**Isochorismatase domain-containing protein 2 (ISOC2) in Bos taurus**

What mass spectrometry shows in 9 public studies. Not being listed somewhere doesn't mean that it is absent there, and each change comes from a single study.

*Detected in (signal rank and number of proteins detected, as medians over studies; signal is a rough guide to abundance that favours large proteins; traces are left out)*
- liver  no. 160 of 720 (1 study)
- sperm  no. 330 of 1700 (3 studies, 240 to 870)
- kidney  no. 1100 of 5200 (1 study)
- granulosa cells  no. 1200 of 4100 (1 study)
- submandibular gland  no. 1100 of 3100 (1 study)

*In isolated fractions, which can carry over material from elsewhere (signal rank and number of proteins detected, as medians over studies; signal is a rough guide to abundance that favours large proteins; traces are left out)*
- heart, mitochondria  no. 170 of 3500 (1 study)

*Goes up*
- estrous cycle day 8-12 vs day 5-7 — corpus luteum of German Fleckvieh dairy cows — 1.9× (n=8)